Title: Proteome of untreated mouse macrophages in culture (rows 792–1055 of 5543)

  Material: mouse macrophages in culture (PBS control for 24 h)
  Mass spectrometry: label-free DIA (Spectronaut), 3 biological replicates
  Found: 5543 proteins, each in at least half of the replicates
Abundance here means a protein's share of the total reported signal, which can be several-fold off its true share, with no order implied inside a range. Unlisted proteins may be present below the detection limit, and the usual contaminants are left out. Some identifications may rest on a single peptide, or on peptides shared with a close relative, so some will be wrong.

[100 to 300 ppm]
{"Gene": "Aacs", "Description": "Acetoacetyl-CoA synthetase"}
{"Gene": "Abi1", "Description": "Abl interactor 1"}
{"Gene": "Acads", "Description": "Short-chain specific acyl-CoA dehydrogenase, mitochondrial"}
{"Gene": "Acin1", "Description": "Apoptotic chromatin condensation inducer in the nucleus"}
{"Gene": "Acox3", "Description": "Peroxisomal acyl-coenzyme A oxidase 3"}
{"Gene": "Acsl4", "Description": "Long-chain-fatty-acid--CoA ligase 4"}
{"Gene": "Actl6a", "Description": "Actin-like protein 6A"}
{"Gene": "Actr1a", "Description": "Alpha-centractin"}
{"Gene": "Agps", "Description": "Alkyldihydroxyacetonephosphate synthase, peroxisomal"}
{"Gene": "Alyref", "Description": "THO complex subunit 4"}
{"Gene": "Aox3", "Description": "Aldehyde oxidase 3"}
{"Gene": "Ap1b1", "Description": "AP-1 complex subunit beta-1"}
{"Gene": "Ap2a1", "Description": "AP-2 complex subunit alpha-1"}
{"Gene": "Ap3b1", "Description": "AP-3 complex subunit beta-1"}
{"Gene": "Apbb1ip", "Description": "Amyloid beta A4 precursor protein-binding family B member 1-interacting protein"}
{"Gene": "Apex1", "Description": "DNA repair nuclease/redox regulator APEX1"}
{"Gene": "Api5", "Description": "Apoptosis inhibitor 5"}
{"Gene": "Arcn1", "Description": "Coatomer subunit delta"}
{"Gene": "Arf2", "Description": "ADP-ribosylation factor 2"}
{"Gene": "Arf4", "Description": "ADP-ribosylation factor 4"}
{"Gene": "Arhgef2", "Description": "Rho guanine nucleotide exchange factor 2"}
{"Gene": "Arln", "Description": "Sarcoplasmic/endoplasmic reticulum calcium ATPase regulator ARLN"}
{"Gene": "Ass1", "Description": "Argininosuccinate synthase"}
{"Gene": "Atp5if1", "Description": "ATPase inhibitor, mitochondrial"}
{"Gene": "Atp5me", "Description": "ATP synthase F(0) complex subunit e, mitochondrial"}
{"Gene": "Atp5mk", "Description": "ATP synthase F(0) complex subunit k, mitochondrial"}
{"Gene": "Atp6ap1", "Description": "V-type proton ATPase subunit S1"}
{"Gene": "Atp6v1d", "Description": "V-type proton ATPase subunit D"}
{"Gene": "Bak1", "Description": "Bcl-2 homologous antagonist/killer"}
{"Gene": "Brk1", "Description": "Protein BRICK1"}
{"Gene": "Bzw1", "Description": "eIF5-mimic protein 2"}
{"Gene": "Camk1", "Description": "Calcium/calmodulin-dependent protein kinase type 1"}
{"Gene": "Cast", "Description": "Calpastatin"}
{"Gene": "Cd44", "Description": "CD44 antigen"}
{"Gene": "Cd47", "Description": "Leukocyte surface antigen CD47"}
{"Gene": "Cd81", "Description": "CD81 antigen"}
{"Gene": "Chchd2", "Description": "Coiled-coil-helix-coiled-coil-helix domain-containing protein 2"}
{"Gene": "Chmp4b", "Description": "Charged multivesicular body protein 4b"}
{"Gene": "Cnpy2", "Description": "Protein canopy homolog 2"}
{"Gene": "Copb1", "Description": "Coatomer subunit beta"}
{"Gene": "Cope", "Description": "Coatomer subunit epsilon"}
{"Gene": "Copg1", "Description": "Coatomer subunit gamma-1"}
{"Gene": "Copz1", "Description": "Coatomer subunit zeta-1"}
{"Gene": "Coro7", "Description": "Coronin-7"}
{"Gene": "Cox7c", "Description": "Cytochrome c oxidase subunit 7C, mitochondrial"}
{"Gene": "Cpsf6", "Description": "Cleavage and polyadenylation specificity factor subunit 6"}
{"Gene": "Creld2", "Description": "Protein disulfide isomerase Creld2"}
{"Gene": "Csf1", "Description": "Macrophage colony-stimulating factor 1"}
{"Gene": "Ctbp1", "Description": "C-terminal-binding protein 1"}
{"Gene": "Ctnnbl1", "Description": "Beta-catenin-like protein 1"}
{"Gene": "Ctsh", "Description": "Pro-cathepsin H"}
{"Gene": "Cyc1", "Description": "Cytochrome c1, heme protein, mitochondrial"}
{"Gene": "Dbnl", "Description": "Drebrin-like protein"}
{"Gene": "Ddi2", "Description": "Protein DDI1 homolog 2"}
{"Gene": "Ddx1", "Description": "ATP-dependent RNA helicase DDX1"}
{"Gene": "Dnaja1", "Description": "DnaJ homolog subfamily A member 1"}
{"Gene": "Dnajc3", "Description": "DnaJ homolog subfamily C member 3"}
{"Gene": "Dnase2", "Description": "Deoxyribonuclease-2-alpha"}
{"Gene": "Dnmt1", "Description": "DNA (cytosine-5)-methyltransferase 1"}
{"Gene": "Dpm1", "Description": "Dolichol-phosphate mannosyltransferase subunit 1"}
{"Gene": "Dstn", "Description": "Destrin"}
{"Gene": "Dusp3", "Description": "Dual specificity protein phosphatase 3"}
{"Gene": "Dynlrb1", "Description": "Dynein light chain roadblock-type 1"}
{"Gene": "Echs1", "Description": "Enoyl-CoA hydratase, mitochondrial"}
{"Gene": "Eea1", "Description": "Early endosome antigen 1"}
{"Gene": "Eif1b", "Description": "Eukaryotic translation initiation factor 1b"}
{"Gene": "Eif2s3y", "Description": "Eukaryotic translation initiation factor 2 subunit 3, Y-linked"}
{"Gene": "Eif3d", "Description": "Eukaryotic translation initiation factor 3 subunit D"}
{"Gene": "Eif3g", "Description": "Eukaryotic translation initiation factor 3 subunit G"}
{"Gene": "Eif3l", "Description": "Eukaryotic translation initiation factor 3 subunit L"}
{"Gene": "Eif4e", "Description": "Eukaryotic translation initiation factor 4E"}
{"Gene": "Eif4g2", "Description": "Eukaryotic translation initiation factor 4 gamma 2"}
{"Gene": "Eif5", "Description": "Eukaryotic translation initiation factor 5"}
{"Gene": "Eif6", "Description": "Eukaryotic translation initiation factor 6"}
{"Gene": "Emsy", "Description": "BRCA2-interacting transcriptional repressor EMSY"}
{"Gene": "Erap1", "Description": "Endoplasmic reticulum aminopeptidase 1"}
{"Gene": "Erlin2", "Description": "Erlin-2"}
{"Gene": "Etf1", "Description": "Eukaryotic peptide chain release factor subunit 1"}
{"Gene": "Ewsr1", "Description": "RNA-binding protein EWS"}
{"Gene": "FAM120A", "Description": "Constitutive coactivator of PPAR-gamma-like protein 1"}
{"Gene": "Farsa", "Description": "Phenylalanine--tRNA ligase alpha subunit"}
{"Gene": "Farsb", "Description": "Phenylalanine--tRNA ligase beta subunit"}
{"Gene": "Fasn", "Description": "Fatty acid synthase"}
{"Gene": "Fbl", "Description": "rRNA 2'-O-methyltransferase fibrillarin"}
{"Gene": "Fbll1", "Description": "RNA 2'-O-methyltransferase FBLL1"}
{"Gene": "Fcgr2", "Description": "Low affinity immunoglobulin gamma Fc region receptor II"}
{"Gene": "Fkbp8", "Description": "Peptidyl-prolyl cis-trans isomerase FKBP8"}
{"Gene": "Fnbp1", "Description": "Formin-binding protein 1"}
{"Gene": "Galns", "Description": "N-acetylgalactosamine-6-sulfatase"}
{"Gene": "Ggh", "Description": "Gamma-glutamyl hydrolase"}
{"Gene": "Gls", "Description": "Glutaminase kidney isoform, mitochondrial"}
{"Gene": "Gnaq", "Description": "Guanine nucleotide-binding protein G(q) subunit alpha"}
{"Gene": "Gng12", "Description": "Guanine nucleotide-binding protein G(I)/G(S)/G(O) subunit gamma-12"}
{"Gene": "Golt1b", "Description": "Vesicle transport protein GOT1B"}
{"Gene": "Got1", "Description": "Aspartate aminotransferase, cytoplasmic"}
{"Gene": "Gsr", "Description": "Glutathione reductase, mitochondrial"}
{"Gene": "Hars1", "Description": "Histidine--tRNA ligase, cytoplasmic"}
{"Gene": "Hdac1", "Description": "Histone deacetylase 1"}
{"Gene": "Hdgf", "Description": "Hepatoma-derived growth factor"}
{"Gene": "Hsd17b10", "Description": "3-hydroxyacyl-CoA dehydrogenase type-2"}
{"Gene": "Hsd17b11", "Description": "Estradiol 17-beta-dehydrogenase 11"}
{"Gene": "Ide", "Description": "Insulin-degrading enzyme"}
{"Gene": "Ifi30", "Description": "Gamma-interferon-inducible lysosomal thiol reductase"}
{"Gene": "Ifitm3", "Description": "Interferon-induced transmembrane protein 3"}
{"Gene": "Igf2r", "Description": "Cation-independent mannose-6-phosphate receptor"}
{"Gene": "Immt", "Description": "MICOS complex subunit Mic60"}
{"Gene": "Impdh2", "Description": "Inosine-5'-monophosphate dehydrogenase 2"}
{"Gene": "Isyna1", "Description": "Inositol-3-phosphate synthase 1"}
{"Gene": "Itga6", "Description": "Integrin alpha-6"}
{"Gene": "Itgb6", "Description": "Integrin beta-6"}
{"Gene": "Khdrbs1", "Description": "KH domain-containing, RNA-binding, signal transduction-associated protein 1"}
{"Gene": "Kif5b", "Description": "Kinesin-1 heavy chain"}
{"Gene": "Kpna3", "Description": "Importin subunit alpha-4"}
{"Gene": "Lamtor2", "Description": "Ragulator complex protein LAMTOR2"}
{"Gene": "Lap3", "Description": "Cytosol aminopeptidase"}
{"Gene": "Lars1", "Description": "Leucine--tRNA ligase, cytoplasmic"}
{"Gene": "Lmnb2", "Description": "Lamin-B2"}
{"Gene": "Lonp1", "Description": "Lon protease homolog, mitochondrial"}
{"Gene": "Lsm3", "Description": "U6 snRNA-associated Sm-like protein LSm3"}
{"Gene": "Lyn", "Description": "Tyrosine-protein kinase Lyn"}
{"Gene": "Map4", "Description": "Microtubule-associated protein 4"}
{"Gene": "Mapk1", "Description": "Mitogen-activated protein kinase 1"}
{"Gene": "Mapre1", "Description": "Microtubule-associated protein RP/EB family member 1"}
{"Gene": "Marcks", "Description": "Myristoylated alanine-rich C-kinase substrate"}
{"Gene": "Mat2a", "Description": "S-adenosylmethionine synthase isoform type-2"}
{"Gene": "Mbnl1", "Description": "Muscleblind-like protein 1"}
{"Gene": "Mcm2", "Description": "DNA replication licensing factor MCM2"}
{"Gene": "Mcm4", "Description": "DNA replication licensing factor MCM4"}
{"Gene": "Mcm6", "Description": "DNA replication licensing factor MCM6"}
{"Gene": "Mgst1", "Description": "Microsomal glutathione S-transferase 1"}
{"Gene": "Mogs", "Description": "Mannosyl-oligosaccharide glucosidase"}
{"Gene": "Mta2", "Description": "Metastasis-associated protein MTA2"}
{"Gene": "Mtatp8", "Description": "ATP synthase F(0) complex subunit 8"}
{"Gene": "Mtch2", "Description": "Mitochondrial carrier homolog 2"}
{"Gene": "Myo1d", "Description": "Unconventional myosin-Id"}
{"Gene": "Nagk", "Description": "N-acetyl-D-glucosamine kinase"}
{"Gene": "Nasp", "Description": "Nuclear autoantigenic sperm protein"}
{"Gene": "Ndufs1", "Description": "NADH-ubiquinone oxidoreductase 75 kDa subunit, mitochondrial"}
{"Gene": "Necap2", "Description": "Adaptin ear-binding coat-associated protein 2"}
{"Gene": "Nfu1", "Description": "NFU1 iron-sulfur cluster scaffold homolog, mitochondrial"}
{"Gene": "Nmt1", "Description": "Glycylpeptide N-tetradecanoyltransferase 1"}
{"Gene": "Nop56", "Description": "Nucleolar protein 56"}
{"Gene": "Nras", "Description": "GTPase NRas"}
{"Gene": "Nsfl1c", "Description": "NSFL1 cofactor p47"}
{"Gene": "Nsun2", "Description": "RNA cytosine C(5)-methyltransferase NSUN2"}
{"Gene": "Nudc", "Description": "Nuclear migration protein nudC"}
{"Gene": "Nup62", "Description": "Nuclear pore glycoprotein p62"}
{"Gene": "Nup93", "Description": "Nuclear pore complex protein Nup93"}
{"Gene": "Nutf2", "Description": "Nuclear transport factor 2"}
{"Gene": "Ola1", "Description": "Obg-like ATPase 1"}
{"Gene": "Ostc", "Description": "Oligosaccharyltransferase complex subunit OSTC"}
{"Gene": "Pafah1b1", "Description": "Platelet-activating factor acetylhydrolase IB subunit beta"}
{"Gene": "Pafah1b2", "Description": "Platelet-activating factor acetylhydrolase IB subunit alpha2"}
{"Gene": "Parp1", "Description": "Poly [ADP-ribose] polymerase 1"}
{"Gene": "Parvb", "Description": "Beta-parvin"}
{"Gene": "Pdlim5", "Description": "PDZ and LIM domain protein 5"}
{"Gene": "Pdxk", "Description": "Pyridoxal kinase"}
{"Gene": "Phgdh", "Description": "D-3-phosphoglycerate dehydrogenase"}
{"Gene": "Picalm", "Description": "Phosphatidylinositol-binding clathrin assembly protein"}
{"Gene": "Pigs", "Description": "GPI-anchor transamidase component PIGS"}
{"Gene": "Plek", "Description": "Pleckstrin"}
{"Gene": "Plekho2", "Description": "Pleckstrin homology domain-containing family O member 2"}
{"Gene": "Plin3", "Description": "Perilipin-3"}
{"Gene": "Plxnb2", "Description": "Plexin-B2"}
{"Gene": "Pon3", "Description": "Serum paraoxonase/lactonase 3"}
{"Gene": "Ppt1", "Description": "Palmitoyl-protein thioesterase 1"}
{"Gene": "Prkcd", "Description": "Protein kinase C delta type"}
{"Gene": "Prmt1", "Description": "Protein arginine N-methyltransferase 1"}
{"Gene": "Prpf19", "Description": "Pre-mRNA-processing factor 19"}
{"Gene": "Psma2", "Description": "Proteasome subunit alpha type-2"}
{"Gene": "Psmb6", "Description": "Proteasome subunit beta type-6"}
{"Gene": "Psmc4", "Description": "26S proteasome regulatory subunit 6B"}
{"Gene": "Psmd1", "Description": "26S proteasome non-ATPase regulatory subunit 1"}
{"Gene": "Psmd3", "Description": "26S proteasome non-ATPase regulatory subunit 3"}
{"Gene": "Psmd4", "Description": "26S proteasome non-ATPase regulatory subunit 4"}
{"Gene": "Psmd6", "Description": "26S proteasome non-ATPase regulatory subunit 6"}
{"Gene": "Psmd7", "Description": "26S proteasome non-ATPase regulatory subunit 7"}
{"Gene": "Psmd9", "Description": "26S proteasome non-ATPase regulatory subunit 9"}
{"Gene": "Psme3", "Description": "Proteasome activator complex subunit 3"}
{"Gene": "Ptms", "Description": "Parathymosin"}
{"Gene": "Ptpn1", "Description": "Tyrosine-protein phosphatase non-receptor type 1"}
{"Gene": "Qars1", "Description": "Glutamine--tRNA ligase"}
{"Gene": "Rab11b", "Description": "Ras-related protein Rab-11B"}
{"Gene": "Rab21", "Description": "Ras-related protein Rab-21"}
{"Gene": "Rab2a", "Description": "Ras-related protein Rab-2A"}
{"Gene": "Rab8b", "Description": "Ras-related protein Rab-8B"}
{"Gene": "Rangap1", "Description": "Ran GTPase-activating protein 1"}
{"Gene": "Rap2c", "Description": "Ras-related protein Rap-2c"}
{"Gene": "Rbm14", "Description": "RNA-binding protein 14"}
{"Gene": "Rbm3", "Description": "RNA-binding protein 3"}
{"Gene": "Rbm39", "Description": "RNA-binding protein 39"}
{"Gene": "Rbm8a", "Description": "RNA-binding protein 8A"}
{"Gene": "Rcc1", "Description": "Regulator of chromosome condensation"}
{"Gene": "Rcc2", "Description": "Protein RCC2"}
{"Gene": "Reep5", "Description": "Receptor expression-enhancing protein 5"}
{"Gene": "Rpl21", "Description": "Large ribosomal subunit protein eL21"}
{"Gene": "Rpl23a", "Description": "Large ribosomal subunit protein uL23"}
{"Gene": "Rpl35", "Description": "Large ribosomal subunit protein uL29"}
{"Gene": "Rps23", "Description": "Small ribosomal subunit protein uS12"}
{"Gene": "Rraga", "Description": "Ras-related GTP-binding protein A"}
{"Gene": "Rtn3", "Description": "Reticulon-3"}
{"Gene": "Sacm1l", "Description": "Phosphatidylinositol-3-phosphatase SAC1"}
{"Gene": "Samm50", "Description": "Sorting and assembly machinery component 50 homolog"}
{"Gene": "Sarnp", "Description": "SAP domain-containing ribonucleoprotein"}
{"Gene": "Sars1", "Description": "Serine--tRNA ligase, cytoplasmic"}
{"Gene": "Sec11a", "Description": "Signal peptidase complex catalytic subunit SEC11A"}
{"Gene": "Sf1", "Description": "Splicing factor 1"}
{"Gene": "Sf3a1", "Description": "Splicing factor 3A subunit 1"}
{"Gene": "Sf3a3", "Description": "Splicing factor 3A subunit 3"}
{"Gene": "Sfxn1", "Description": "Sideroflexin-1"}
{"Gene": "Sirpa", "Description": "Tyrosine-protein phosphatase non-receptor type substrate 1"}
{"Gene": "Slc25a12", "Description": "Electrogenic aspartate/glutamate antiporter SLC25A12, mitochondrial"}
{"Gene": "Slc4a1", "Description": "Band 3 anion transport protein"}
{"Gene": "Smarcc1", "Description": "SWI/SNF complex subunit SMARCC1"}
{"Gene": "Smc1a", "Description": "Structural maintenance of chromosomes protein 1A"}
{"Gene": "Snrpb/Snrpn", "Description": "Small nuclear ribonucleoprotein-associated protein B"}
{"Gene": "Snrpc", "Description": "U1 small nuclear ribonucleoprotein C"}
{"Gene": "Sod2", "Description": "Superoxide dismutase [Mn], mitochondrial"}
{"Gene": "Spcs3", "Description": "Signal peptidase complex subunit 3"}
{"Gene": "Sptbn1", "Description": "Spectrin beta chain, non-erythrocytic 1"}
{"Gene": "Sqor", "Description": "Sulfide:quinone oxidoreductase, mitochondrial"}
{"Gene": "Src", "Description": "Proto-oncogene tyrosine-protein kinase Src"}
{"Gene": "Srm", "Description": "Spermidine synthase"}
{"Gene": "Srsf5", "Description": "Serine/arginine-rich splicing factor 5"}
{"Gene": "Srsf6", "Description": "Serine/arginine-rich splicing factor 6"}
{"Gene": "Ssb", "Description": "Lupus La protein homolog"}
{"Gene": "Stoml2", "Description": "Stomatin-like protein 2, mitochondrial"}
{"Gene": "Strip1", "Description": "Striatin-interacting protein 1"}
{"Gene": "Sts", "Description": "Steryl-sulfatase"}
{"Gene": "Stx12", "Description": "Syntaxin-12"}
{"Gene": "Stxbp2", "Description": "Syntaxin-binding protein 2"}
{"Gene": "Sugt1", "Description": "Protein SGT1 homolog"}
{"Gene": "Supt16h", "Description": "FACT complex subunit SPT16"}
{"Gene": "Tcea1", "Description": "Transcription elongation factor A protein 1"}
{"Gene": "Tdrd6", "Description": "Tudor domain-containing protein 6"}
{"Gene": "Timm50", "Description": "Mitochondrial import inner membrane translocase subunit TIM50"}
{"Gene": "Tln2", "Description": "Talin-2"}
{"Gene": "Tm9sf4", "Description": "Transmembrane 9 superfamily member 4"}
{"Gene": "Tmco1", "Description": "Calcium load-activated calcium channel"}
{"Gene": "Tmed10", "Description": "Transmembrane emp24 domain-containing protein 10"}
{"Gene": "Tmed5", "Description": "Transmembrane emp24 domain-containing protein 5"}
{"Gene": "Tmem33", "Description": "Transmembrane protein 33"}
{"Gene": "Tmx3", "Description": "Protein disulfide-isomerase TMX3"}
{"Gene": "Tom1", "Description": "Target of Myb1 membrane trafficking protein"}
{"Gene": "Top1", "Description": "DNA topoisomerase 1"}
{"Gene": "Top2a", "Description": "DNA topoisomerase 2-alpha"}
{"Gene": "Tpd52l2", "Description": "Tumor protein D54"}
{"Gene": "Tpp2", "Description": "Tripeptidyl-peptidase 2"}
{"Gene": "Trappc3", "Description": "Trafficking protein particle complex subunit 3"}
{"Gene": "Trim23", "Description": "E3 ubiquitin-protein ligase TRIM23"}
{"Gene": "Trmt2a", "Description": "tRNA (uracil-5-)-methyltransferase homolog A"}
{"Gene": "Tuba1c", "Description": "Tubulin alpha-1C chain"}
{"Gene": "Twf1", "Description": "Twinfilin-1"}
{"Gene": "U2af1", "Description": "Splicing factor U2AF 35 kDa subunit"}
{"Gene": "Ube2d2", "Description": "Ubiquitin-conjugating enzyme E2 D2"}
{"Gene": "Ube2i", "Description": "SUMO-conjugating enzyme UBC9"}
{"Gene": "Ube2k", "Description": "Ubiquitin-conjugating enzyme E2 K"}
{"Gene": "Ugp2", "Description": "UTP--glucose-1-phosphate uridylyltransferase"}
{"Gene": "Unc93b1", "Description": "Protein unc-93 homolog B1"}
{"Gene": "Uqcrq", "Description": "Cytochrome b-c1 complex subunit 8"}
{"Gene": "Vapb", "Description": "Vesicle-associated membrane protein-associated protein B"}
{"Gene": "Vdac3", "Description": "Non-selective voltage-gated ion channel VDAC3"}
{"Gene": "Vta1", "Description": "Vacuolar protein sorting-associated protein VTA1 homolog"}
{"Gene": "Xpo1", "Description": "Exportin-1"}